**allo-Isoleucine**

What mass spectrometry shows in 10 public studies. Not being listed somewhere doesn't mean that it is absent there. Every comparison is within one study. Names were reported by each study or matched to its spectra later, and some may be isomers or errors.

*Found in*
• blood plasma (Homo sapiens) [4 studies]
• blood serum (Homo sapiens) [3 studies]
• urine (Homo sapiens) [2 studies]
• bone marrow plasma (Homo sapiens) [1 study]
• skeletal muscle (Homo sapiens) [1 study]
• gastrocnemius muscle (Mus musculus) [1 study]
• kidney outer medulla (Rattus norvegicus) [1 study]
• urine (Rattus norvegicus) [1 study]